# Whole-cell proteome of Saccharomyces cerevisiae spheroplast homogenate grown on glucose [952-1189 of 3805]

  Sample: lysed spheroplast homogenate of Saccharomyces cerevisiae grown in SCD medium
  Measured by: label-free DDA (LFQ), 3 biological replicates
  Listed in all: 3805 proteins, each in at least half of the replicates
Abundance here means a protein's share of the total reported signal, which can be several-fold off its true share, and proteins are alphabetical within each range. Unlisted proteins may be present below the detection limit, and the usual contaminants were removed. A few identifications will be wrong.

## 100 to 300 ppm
  ADE17
  ALG12
  BAP2
  BCP1
  CDC11
  CDC37
  CRH1
  EMP70
  ERG28
  FRD1
  IQG1
  LOC1
  LSC2
  LSM2
  MEU1
  MSS116
  NHP10
  ODC2
  PDR16
  PTC2
  PUP3
  PUT2
  RIX1
  RRF1
  SEC61
  SEC62
  SEC66
  SRM1
  TUP1
  URA6
  USA1
  UTP13
  YND1
  YTM1

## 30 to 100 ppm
  ADE4
  AIM45
  ALB1
  APL5
  ARC18
  ARL1
  ASM4
  ATO3
  ATP18
  AYR1
  BDH1
  BFR2
  BIK1
  BMS1
  BOL2
  CAJ1
  CAP1
  CAR1
  CCP1
  CCS1
  CIR1
  COX1
  COX9
  CPT1
  CRM1
  CSM1
  CSR1
  CUB1
  DIS3
  DLD2
  DUS3
  EAP1
  ECM25
  EIS1
  ELP3
  EMI2
  ENP1
  ERG12
  ERV29
  ERV46
  ESF1
  FES1
  FMP25
  FMP41
  GAS3
  GCD1
  GCD10
  GCD14
  GCS1
  GCV2
  GET2
  GIM3
  GIM5
  GPP2
  HAM1
  HCA4
  HIS6
  HTZ1
  HXK1
  HXT1
  HXT7/HXT6
  IPI3
  KGD2
  KRE6
  KRE9
  KRI1
  KTR1
  LCP5
  LSG1
  LSM1
  LSM4
  LSM5
  LTP1
  MAK16
  MAS2
  MCR1
  MDM20
  MDM38
  MET13
  MET22
  MEX67
  MGM101
  MIA40
  MIC60
  MNN2
  MPP10
  MRP51
  MRPL17
  MSC7
  MSN4
  NAB2
  NFS1
  NMA1
  NOP16
  NOP4
  NOP53
  NOT3
  NSA2
  NSG2
  NUP2
  NUP57
  OSH7
  OST2
  OST5
  PAC10
  PBP1
  PET191
  PFD1
  PGA3
  PHO13
  PHO86
  PIM1
  PNO1
  PRE2
  PSE1
  PSG1
  PUS7
  RBG2
  RBL2
  RCF2
  RER1
  RFA1
  RFA2
  RFA3
  RFC2
  RHO3
  RIM11
  RIO2
  RIX7
  RPA12
  RPB11
  RPN2
  RPN5
  RRS1
  RSA4
  RSC4
  RSC8
  RSC9
  RVS161
  SBH1
  SCW4
  SDS23
  SEC22
  SEC7
  SEY1
  SFH5
  SHE10
  SLC1
  SOF1
  SPB1
  SPC2
  SPE2
  SPO14
  SPT5
  SRP14
  SRP54
  SSA4
  SSF1
  SSP120
  STE11
  SWP1
  SXM1
  TAT1
  TCB2
  TED1
  TFG1
  TIM8
  TOH1
  TPD3
  TPS1
  TRP4
  TVP18
  UBC1
  UFD2
  UTP11
  UTP15
  UTP22
  UTP8
  UTP9
  VTC4
  WWM1
  XRN1
  YBL036C
  YBR062C
  YBR085C-A
  YCR051W
  YCR087C-A
  YDL086W
  YGL117W
  YGL242C
  YGR210C
  YHI9
  YJL055W
  YLH47
  YLR257W
  YMR074C
  YMR315W
  YPD1
  YPL150W
  YPR063C
  YPR148C
  YPT52
  YTA7
  ZRC1